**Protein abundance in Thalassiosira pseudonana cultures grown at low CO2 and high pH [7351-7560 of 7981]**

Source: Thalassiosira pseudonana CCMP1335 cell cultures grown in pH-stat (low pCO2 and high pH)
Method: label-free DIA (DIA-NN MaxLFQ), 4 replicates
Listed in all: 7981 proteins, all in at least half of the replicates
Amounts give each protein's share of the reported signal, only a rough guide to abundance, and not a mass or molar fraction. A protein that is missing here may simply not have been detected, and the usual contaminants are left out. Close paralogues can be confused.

THAPSDRAFT_5117 – sn-1-specific diacylglycerol lipase  0.74 ppm
THAPSDRAFT_33772 – Protein kinase domain-containing protein  0.74 ppm
THAPSDRAFT_2771 – Uncharacterized protein  0.74 ppm
THAPSDRAFT_2287 – Zeta toxin domain-containing protein  0.74 ppm
THAPSDRAFT_31690 – AAA family cell division control-like protein  0.74 ppm
THAPSDRAFT_1599 – Uncharacterized protein  0.74 ppm
THAPSDRAFT_1288 – Sulfotransferase domain-containing protein  0.73 ppm
THAPSDRAFT_33895 – Alkylglycerone-phosphate synthase  0.73 ppm
THAPSDRAFT_1713 – Uncharacterized protein  0.73 ppm
THAPSDRAFT_24548 – Sulfotransferase domain-containing protein  0.73 ppm
THAPSDRAFT_23177 – SF-assemblin  0.73 ppm
THAPSDRAFT_6204 – Bestrophin homolog  0.73 ppm
THAPSDRAFT_25871 – Sulfotransferase domain-containing protein  0.72 ppm
THAPSDRAFT_20752 – Uncharacterized protein  0.72 ppm
THAPSDRAFT_23689 – Transmembrane protein  0.72 ppm
THAPSDRAFT_2154 – Uncharacterized protein  0.72 ppm
HAL3 – HAL3 halotolerance protein  0.72 ppm
THAPSDRAFT_19360 – Helicase C-terminal domain-containing protein  0.72 ppm
THAPSDRAFT_6375 – Ubiquitin-like domain-containing protein  0.72 ppm
THAPSDRAFT_8003 – N-acetylglucosaminylphosphatidylinositol deacetylase  0.72 ppm
THAPSDRAFT_263798 – Incenp-like protein  0.72 ppm
THAPSDRAFT_32431 – 15,16-dihydrobiliverdin:ferredoxin oxidoreductase  0.72 ppm
THAPSDRAFT_35126 – Protein kinase domain-containing protein  0.72 ppm
THAPSDRAFT_11367 – Alpha-L-rhamnosidase six-hairpin glycosidase domain-containing protein  0.72 ppm
THAPSDRAFT_7977 – Uncharacterized protein  0.72 ppm
THAPSDRAFT_11947 – RING-type domain-containing protein  0.71 ppm
THAPSDRAFT_261766 – 4-nitrophenylphosphatase  0.71 ppm
THAPSDRAFT_8273 – Right handed beta helix domain-containing protein  0.71 ppm
THAPSDRAFT_8986 – ABC transmembrane type-1 domain-containing protein  0.71 ppm
THAPS_11041 – EF-hand domain-containing protein  0.71 ppm
THAPSDRAFT_1597 – Uncharacterized protein  0.71 ppm
THAPSDRAFT_8518 – PDZ domain-containing protein  0.7 ppm
THAPS_25407 – Uncharacterized protein  0.7 ppm
THAPSDRAFT_3483 – NAD(P)-binding domain-containing protein  0.7 ppm
THAPSDRAFT_25241 – RRM domain-containing protein  0.7 ppm
THAPSDRAFT_4199 – Ketopantoate reductase C-terminal domain-containing protein  0.7 ppm
THAPSDRAFT_11762 – Fe2OG dioxygenase domain-containing protein  0.7 ppm
THAPS_7193 – Sulfotransferase domain-containing protein  0.7 ppm
THAPSDRAFT_23656 – AP2/ERF domain-containing protein  0.7 ppm
THAPSDRAFT_8866 – RING-type domain-containing protein  0.7 ppm
THAPSDRAFT_4379 – RAP domain-containing protein  0.7 ppm
THAPSDRAFT_8728 – Uncharacterized protein  0.7 ppm
THAPSDRAFT_30913 – peptide-methionine (S)-S-oxide reductase  0.7 ppm
THAPSDRAFT_3884 – Uncharacterized protein  0.7 ppm
THAPSDRAFT_264623 – AAA+ ATPase domain-containing protein  0.7 ppm
THAPSDRAFT_1964 – Uncharacterized protein  0.69 ppm
THAPSDRAFT_24935 – Uncharacterized protein  0.69 ppm
THAPSDRAFT_12191 – Uncharacterized protein  0.69 ppm
THAPSDRAFT_21090 – Uncharacterized protein  0.69 ppm
THAPS_6720 – Uncharacterized protein  0.69 ppm
ZFP12 – PHD-type domain-containing protein  0.69 ppm
THAPSDRAFT_20833 – FAM86 N-terminal domain-containing protein  0.69 ppm
THAPSDRAFT_32876 – Uncharacterized protein  0.69 ppm
THAPSDRAFT_8134 – PHD-type domain-containing protein  0.69 ppm
THAPSDRAFT_262251 – Soluble adenylyl cyclase  0.68 ppm
THAPSDRAFT_4551 – Uncharacterized protein  0.68 ppm
THAPSDRAFT_4672 – G patch domain-containing protein  0.68 ppm
THAPSDRAFT_7929 – CCHC-type domain-containing protein  0.68 ppm
THAPSDRAFT_1807 – Uncharacterized protein  0.68 ppm
THAPSDRAFT_20431 – Zinc finger CHC2-type domain-containing protein  0.68 ppm
THAPSDRAFT_24404 – RING-type E3 ubiquitin transferase  0.68 ppm
THAPSDRAFT_24205 – Uncharacterized protein  0.68 ppm
THAPSDRAFT_24348 – Carboxyvinyl-carboxyphosphonate phosphorylmutase  0.68 ppm
THAPSDRAFT_20622 – L-2-hydroxyglutarate dehydrogenase, mitochondrial  0.68 ppm
THAPSDRAFT_4466 – Uncharacterized protein  0.68 ppm
THAPSDRAFT_11195 – Uncharacterized protein  0.67 ppm
THAPSDRAFT_9963 – RCC1-like domain-containing protein  0.67 ppm
THAPSDRAFT_9047 – GST N-terminal domain-containing protein  0.67 ppm
THAPSDRAFT_12022 – Uncharacterized protein  0.67 ppm
THAPSDRAFT_23199 – Uncharacterized protein  0.67 ppm
THAPSDRAFT_37854 – Uncharacterized protein  0.67 ppm
THAPSDRAFT_24779 – SH3 domain-containing protein  0.67 ppm
DHC2 – ATP-dependent DNA helicase  0.67 ppm
THAPSDRAFT_3541 – Adaptor protein ClpS core domain-containing protein  0.67 ppm
THAPS_263268 – Leishmanolysin-like peptidase  0.67 ppm
THAPSDRAFT_23327 – Glycosyl transferase CAP10 domain-containing protein  0.67 ppm
THAPSDRAFT_20584 – Uncharacterized protein  0.67 ppm
THAPSDRAFT_20907 – Helicase-associated domain-containing protein  0.66 ppm
THAPSDRAFT_39955 – Uncharacterized protein  0.66 ppm
THAPSDRAFT_268687 – P-loop containing nucleoside triphosphate hydrolase protein  0.66 ppm
THAPSDRAFT_263483 – Guanylate cyclase domain-containing protein  0.66 ppm
THAPSDRAFT_23954 – Uncharacterized protein  0.66 ppm
THAPSDRAFT_1693 – FMR1-interacting protein 1 conserved domain-containing protein  0.66 ppm
THAPSDRAFT_9135 – AB hydrolase-1 domain-containing protein  0.65 ppm
THAPSDRAFT_25240 – Uncharacterized protein  0.65 ppm
THAPSDRAFT_261941 – sn-1-specific diacylglycerol lipase  0.65 ppm
THAPSDRAFT_23130 – Poly(A) RNA polymerase mitochondrial-like central palm domain-containing protein  0.65 ppm
THAPSDRAFT_268845 – Orc1-like AAA ATPase domain-containing protein  0.65 ppm
THAPSDRAFT_8259 – Uncharacterized protein  0.65 ppm
THAPSDRAFT_3502 – Glycosyltransferase family 92 protein  0.65 ppm
THAPSDRAFT_23992 – Rab3 GTPase-activating protein catalytic subunit  0.65 ppm
THAPSDRAFT_11112 – Methyltransferase  0.65 ppm
THAPSDRAFT_1905 – Uncharacterized protein  0.65 ppm
THAPSDRAFT_1882 – Asparagine synthetase domain-containing protein  0.65 ppm
THAPSDRAFT_10551 – Uncharacterized protein  0.65 ppm
THAPSDRAFT_3579 – Uncharacterized protein  0.64 ppm
ORC2 – Origin recognition complex subunit 2  0.64 ppm
THAPSDRAFT_1101 – Sulfotransferase domain-containing protein  0.64 ppm
THAPSDRAFT_25079 – Uncharacterized protein  0.64 ppm
THAPSDRAFT_264862 – ACB domain-containing protein  0.63 ppm
THAPSDRAFT_2919 – Transmembrane protein  0.63 ppm
THAPSDRAFT_5957 – SnoaL-like domain-containing protein  0.63 ppm
THAPSDRAFT_9382 – Uncharacterized protein  0.63 ppm
THAPSDRAFT_8446 – Uncharacterized protein  0.63 ppm
THAPSDRAFT_8789 – Uncharacterized protein  0.63 ppm
THAPSDRAFT_7374 – Uncharacterized protein  0.63 ppm
THAPS_25318 – Aminotransferase class V domain-containing protein  0.63 ppm
THAPSDRAFT_11590 – Uncharacterized protein  0.63 ppm
THAPSDRAFT_21549 – Uncharacterized protein  0.63 ppm
THAPSDRAFT_11750 – VPS9 domain-containing protein  0.63 ppm
THAPSDRAFT_8797 – GAF domain-containing protein  0.63 ppm
THAPSDRAFT_23724 – Uncharacterized protein  0.63 ppm
THAPSDRAFT_22634 – Uncharacterized protein  0.62 ppm
THAPSDRAFT_10519 – Uncharacterized protein  0.62 ppm
THAPSDRAFT_11848 – Uncharacterized protein  0.62 ppm
THAPSDRAFT_21211 – O-fucosyltransferase family protein  0.62 ppm
THAPSDRAFT_40704 – CDC20/Fizzy WD40 domain-containing protein  0.62 ppm
THAPSDRAFT_10402 – Helicase ATP-binding domain-containing protein  0.62 ppm
THAPSDRAFT_269121 – Mannosyltransferase  0.62 ppm
THAPSDRAFT_10109 – Uncharacterized protein  0.62 ppm
THAPSDRAFT_1913 – SET domain-containing protein  0.61 ppm
THAPSDRAFT_25655 – F-box domain-containing protein  0.61 ppm
THAPSDRAFT_23201 – EXS domain-containing protein  0.61 ppm
THAPSDRAFT_25757 – GRIP domain-containing protein  0.61 ppm
THAPSDRAFT_3006 – MBD domain-containing protein  0.61 ppm
THAPSDRAFT_3345 – DUF1997 domain-containing protein  0.61 ppm
THAPS_6957 – AB hydrolase-1 domain-containing protein  0.61 ppm
THAPSDRAFT_21203 – SET domain-containing protein  0.61 ppm
THAPSDRAFT_264783 – Uncharacterized protein  0.6 ppm
THAPSDRAFT_11594 – E3 UFM1-protein ligase 1-like N-terminal domain-containing protein  0.6 ppm
THAPSDRAFT_24535 – Enoyl reductase (ER) domain-containing protein  0.6 ppm
THAPSDRAFT_32468 – Cyclin-dependent kinase 2 homolog  0.6 ppm
THAPSDRAFT_21117 – Uncharacterized protein  0.6 ppm
THAPSDRAFT_25906 – Sulfotransferase domain-containing protein  0.6 ppm
THAPSDRAFT_10419 – F5/8 type C domain-containing protein  0.6 ppm
THAPSDRAFT_9576 – Uncharacterized protein  0.6 ppm
THAPSDRAFT_21880 – Uncharacterized protein  0.6 ppm
THAPSDRAFT_264240 – UDP-N-acetylglucosamine: polypeptide-n-acetylglucosaminyl transferase  0.6 ppm
THAPSDRAFT_36073 – Protein kinase domain-containing protein  0.59 ppm
THAPS_23434 – DOMON domain-containing protein  0.59 ppm
THAPSDRAFT_4026 – Late endosomal/lysosomal adaptor and MAPK and MTOR activator 5  0.59 ppm
THAPSDRAFT_20751 – Uncharacterized protein  0.59 ppm
THAPSDRAFT_25809 – CCR4-NOT transcription complex subunit 11  0.59 ppm
THAPSDRAFT_9500 – Uncharacterized protein  0.59 ppm
THAPSDRAFT_24064 – Uncharacterized protein  0.59 ppm
THAPSDRAFT_1477 – Phosphoglycerate mutase  0.59 ppm
THAPSDRAFT_264222 – DNA polymerase  0.59 ppm
THAPSDRAFT_18190 – Prolyl 4-hydroxylase alpha subunit domain-containing protein  0.59 ppm
THAPSDRAFT_1687 – Uncharacterized protein  0.59 ppm
THAPSDRAFT_20899 – BHLH domain-containing protein  0.59 ppm
THAPSDRAFT_8311 – Uncharacterized protein  0.59 ppm
THAPSDRAFT_12009 – Uncharacterized protein  0.58 ppm
THAPSDRAFT_31661 – galactinol--sucrose galactosyltransferase  0.58 ppm
THAPSDRAFT_3453 – Uncharacterized protein  0.58 ppm
THAPSDRAFT_bd1822 – SCP domain-containing protein  0.57 ppm
THAPSDRAFT_16722 – ABC transporter domain-containing protein  0.57 ppm
THAPSDRAFT_21722 – NADP-dependent oxidoreductase domain-containing protein  0.57 ppm
THAPSDRAFT_8998 – Nicotinamide N-methyltransferase  0.57 ppm
THAPSDRAFT_263404 – Probable papain cysteine protease  0.57 ppm
THAPSDRAFT_263343 – Probable MaoC family protein  0.57 ppm
THAPSDRAFT_24345 – JmjC domain-containing protein  0.57 ppm
THAPSDRAFT_21249 – HPt domain-containing protein  0.57 ppm
THAPSDRAFT_23777 – Uncharacterized protein  0.56 ppm
THAPSDRAFT_2571 – DUF6824 domain-containing protein  0.56 ppm
THAPS_6768 – Uncharacterized protein  0.56 ppm
THAPSDRAFT_4358 – Uncharacterized protein  0.56 ppm
THAPSDRAFT_8304 – Uncharacterized protein  0.56 ppm
THAPSDRAFT_10173 – AP2/ERF domain-containing protein  0.56 ppm
THAPSDRAFT_261225 – Orc1-like AAA ATPase domain-containing protein  0.56 ppm
THAPS_23339 – Fucosyltransferase  0.56 ppm
THAPSDRAFT_5286 – JmjC domain-containing protein  0.56 ppm
THAPSDRAFT_4960 – Cytochrome b5 heme-binding domain-containing protein  0.56 ppm
THAPSDRAFT_261702 – Low molecular weight heat shock protein  0.56 ppm
THAPS_23467 – Uncharacterized protein  0.56 ppm
THAPSDRAFT_10081 – Calcineurin-like phosphoesterase domain-containing protein  0.55 ppm
THAPSDRAFT_24704 – Orc1-like AAA ATPase domain-containing protein  0.55 ppm
THAPSDRAFT_42624 – GPI mannosyltransferase 1  0.55 ppm
THAPSDRAFT_11639 – Uncharacterized protein  0.54 ppm
THAPSDRAFT_37727 – Protein kinase domain-containing protein  0.54 ppm
THAPS_6963 – THH1/TOM1/TOM3 domain-containing protein  0.54 ppm
THAPSDRAFT_6422 – Uncharacterized protein  0.54 ppm
lipB_1 – lipoyl(octanoyl) transferase  0.54 ppm
THAPS_7236 – Uncharacterized protein  0.54 ppm
THAPSDRAFT_4853 – SURP motif domain-containing protein  0.54 ppm
THAPSDRAFT_25172 – Sulfotransferase domain-containing protein  0.54 ppm
THAPSDRAFT_4510 – Uncharacterized protein  0.54 ppm
THAPSDRAFT_262734 – CDP-diacylglycerol--glycerol-3-phosphate 3-phosphatidyltransferase  0.54 ppm
THAPSDRAFT_263452 – Trypsin-like serine protease  0.53 ppm
THAPSDRAFT_1044 – Uncharacterized protein  0.53 ppm
THAPSDRAFT_11354 – RING-type E3 ubiquitin transferase BRCA1  0.53 ppm
THAPSDRAFT_21989 – BZIP domain-containing protein  0.53 ppm
THAPSDRAFT_21611 – Uncharacterized protein  0.53 ppm
THAPSDRAFT_262069 – Na+/H+ exchanger  0.53 ppm
THAPSDRAFT_4688 – DNA replication checkpoint mediator MRC1 domain-containing protein  0.53 ppm
THAPSDRAFT_22042 – DUF676 domain-containing protein  0.53 ppm
THAPSDRAFT_11147 – Phosphoglycerate mutase  0.53 ppm
THAPSDRAFT_2678 – Peptidyl-prolyl cis-trans isomerase  0.53 ppm
THAPS_23618 – RING-type domain-containing protein  0.53 ppm
THAPSDRAFT_6568 – Uncharacterized protein  0.53 ppm
THAPS_35637 – Hypothetical 3',5'-cyclic AMP phosphodiesterase  0.53 ppm
THAPSDRAFT_19526 – Coenzyme Q-binding protein COQ10 START domain-containing protein  0.53 ppm
THAPSDRAFT_2564 – Uncharacterized protein  0.52 ppm
THAPSDRAFT_1381 – Uncharacterized protein  0.52 ppm
THAPSDRAFT_31412 – Methylenetetrahydrofolate dehydrogenase  0.52 ppm
THAPSDRAFT_10433 – Uncharacterized protein  0.52 ppm
THAPSDRAFT_8828 – WD40 repeat-like protein  0.52 ppm
THAPSDRAFT_5510 – Fucosyltransferase  0.52 ppm
THAPSDRAFT_9424 – VASt domain-containing protein  0.52 ppm
THAPSDRAFT_262298 – histidine kinase  0.51 ppm
THAPSDRAFT_11093 – Xylosidase/arabinosidase  0.51 ppm